## lysX2 (Lysine biosynthesis enzyme) in Nitrososphaera viennensis

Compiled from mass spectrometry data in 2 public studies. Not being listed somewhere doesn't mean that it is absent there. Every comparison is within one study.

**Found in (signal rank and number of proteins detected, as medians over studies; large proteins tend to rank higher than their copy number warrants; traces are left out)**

cultured cells; #230 of 1100 (2 studies, 200 to 260)

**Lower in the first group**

Nitrososphaera viennensis strain EN76 cultures; 0.1 mM vs 2 mM inorganic carbon, with catalase: 1.7× (n=9)
Nitrososphaera viennensis strain EN76 cultures; 0 mM vs 0.25 mM inorganic carbon, with pyruvate: 1.9× (n=5)